## Rattus norvegicus P4ha2 (procollagen-proline 4-dioxygenase) [A0A8I6ACJ4]

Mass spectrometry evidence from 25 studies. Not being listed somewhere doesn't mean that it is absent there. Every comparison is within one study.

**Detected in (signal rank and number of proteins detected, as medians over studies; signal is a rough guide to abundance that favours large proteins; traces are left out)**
- bone marrow mesenchymal stromal cells  rank 360 of 7300 (1 study)
- cardiomyocyte-neuron co-culture  rank 220 of 2500 (1 study)
- cardiac fibroblasts  rank 400 of 2800 (1 study)
- astrocytes  rank 370 of 2200 (2 studies, 340 to 390)
- RCS cells  rank 460 of 3400 (1 study)
- R28 cells  rank 720 of 4200 (1 study)
- cardiomyocytes  rank 750 of 4000 (3 studies, 740 to 1100)
- atrial cardiomyocytes  rank 890 of 4400 (1 study)
- Sertoli cells  rank 1100 of 4400 (1 study)
- skeletal muscle  rank 1600 of 3400 (1 study)
- primitive heart tube  rank 2400 of 7100 (1 study)
- INS-1E cells  rank 3000 of 10000 (1 study)
- lung  rank 2700 of 7600 (2 studies, 2600 to 2900)
- heart primordium  rank 2700 of 7200 (1 study)
- ovary  rank 1700 of 2400 (1 study)
- testis  rank 2600 of 5600 (1 study)
- heart  rank 3000 of 6500 (2 studies, 1900 to 4200)
- PC12 cells  rank 2500 of 3600 (1 study)
- spermatids  rank 2800 of 4200 (1 study)
- glomerulus  rank 3400 of 6200 (1 study)

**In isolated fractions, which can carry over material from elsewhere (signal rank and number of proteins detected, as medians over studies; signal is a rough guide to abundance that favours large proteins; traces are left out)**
- cardiomyocytes, membranes and myofilaments  rank 120 of 1500 (1 study)
- L6 myoblasts, membranes  rank 790 of 6200 (1 study)
- INS-1E cells, membranes  rank 1800 of 9300 (1 study)
- INS-1E cells, nucleus  rank 2100 of 9300 (1 study)

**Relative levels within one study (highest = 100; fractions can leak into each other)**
- skeletal muscle 100, testis 55, lung 54, kidney 15

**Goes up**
- membrane-enriched fraction of rat L6 myoblast cell line differentiated into myotubes; 1 day of differentiation vs undifferentiated myoblasts: 1.3x (n=3)
- neonatal rat ventricular myocytes in culture; Tbx18 transduction vs GFP transduction: 1.6x (n=5)

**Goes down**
- rat INS-1E insulinoma cells; thapsigargin 200 nM (4 h) vs untreated: 1.9x (n=2)
- rat INS-1E insulinoma cells; thapsigargin 200 nM (16 h) vs untreated: 3.6x (n=2)
- rat INS-1E insulinoma cells; thapsigargin 200 nM (24 h) vs untreated: 3.4x (n=2)

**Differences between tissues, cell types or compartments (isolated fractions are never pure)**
- Rattus norvegicus; cardiac fibroblasts vs cardiomyocytes: 2.1x higher (n=3)
- femoral bone tissue of rats; defect callus with scaffold vs contralateral bone, diabetic rats, 21 days: 1.4x higher (n=4)
- Rattus norvegicus INS-1E cells; membrane fraction vs total lysate: 1.6x higher (n=3)
- Rattus norvegicus INS-1E cells; nucleus vs total lysate: 1.8x higher (n=3)
- Rattus norvegicus; lung vs kidney: 3.4x higher (n=4)
- Rattus norvegicus; leg muscle vs kidney: 7.4x higher (n=4)
- Rattus norvegicus; testis vs kidney: 3.9x higher (n=4)